**Gpatch3 – G patch domain-containing protein 3 in Mus musculus**

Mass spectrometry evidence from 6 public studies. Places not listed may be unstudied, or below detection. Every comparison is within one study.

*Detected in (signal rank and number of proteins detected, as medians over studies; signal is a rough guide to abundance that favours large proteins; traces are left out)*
* BV-2 cells | #2200 of 6100 (2 studies, 1200 to 3300)

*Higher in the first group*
* activated vs naive, in primary B cells from mouse lymph nodes: quantified only in Activated control (n=3)
* Psmb7 knockout vs ROSA control knockout, both stimulated with LPS, in RAW264.7-Dox-Cas9 mouse macrophage cells with Cas9 induced by doxycycline: 2.5-fold (n=3)

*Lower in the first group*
* Eif4a1 knockout vs wild type, in splenic B cells from Cd23-cre mice activated for 24 h on CD40L-expressing feeder cells with IL-4: quantified only in Control (n=3)
* Myc knockout vs control, in splenic follicular B cells from mice, sorted and activated in culture with anti-IgM and IL-4 for 24 h: 2-fold (n=3)

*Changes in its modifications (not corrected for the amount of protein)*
* S61 phosphorylation (Q8BIY1): MEK inhibitor vs DMSO, in mouse Ba/F3 pro-B cells expressing JAK2 V617F: quantified only in DMSO (n=4)